Equus caballus Aspartyl aminopeptidase (DNPEP)

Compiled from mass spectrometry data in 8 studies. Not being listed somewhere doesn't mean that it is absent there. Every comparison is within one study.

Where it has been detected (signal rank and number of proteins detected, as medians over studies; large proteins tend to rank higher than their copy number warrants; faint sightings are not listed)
  left atrium | no. 200 of 3100 (3 studies, 130 to 450)
  left ventricle | no. 280 of 3600 (2 studies, 160 to 400)
  right atrium | no. 310 of 3900 (2 studies, 200 to 430)
  right ventricle | no. 420 of 4600 (1 study)
  myofibroblasts | no. 620 of 3200 (1 study)
  seminal plasma | no. 270 of 550 (1 study)
  deep digital flexor tendon | no. 760 of 3900 (1 study)
  common digital extensor tendon | no. 760 of 3800 (1 study)
  articular cartilage | no. 680 of 3000 (1 study)
  superficial digital flexor tendon | no. 930 of 4600 (1 study)
  endometrium | no. 1100 of 2000 (1 study)